## der, GTPase Der, Bordetella pertussis

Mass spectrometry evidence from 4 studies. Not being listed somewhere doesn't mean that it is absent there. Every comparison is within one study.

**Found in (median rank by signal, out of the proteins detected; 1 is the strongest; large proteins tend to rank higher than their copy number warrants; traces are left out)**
* cultured cells — no. 690 of 1500 (4 studies, 240 to 860)

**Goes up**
* iron-depleted vs iron-replete medium, wild type, in Bordetella pertussis Tohama I cultured in Steiner-Scholte medium: 2.7-fold (n=4)

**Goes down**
* hfq deletion vs wild type, both in iron-depleted medium, in Bordetella pertussis Tohama I cultured in Steiner-Scholte medium: 1.8-fold (n=4)
* JN1 rplN 5'-UTR mutant vs wild type, in Bordetella pertussis Tohama I bacterial cells grown in Stainer-Scholte medium: 2.8-fold (n=3)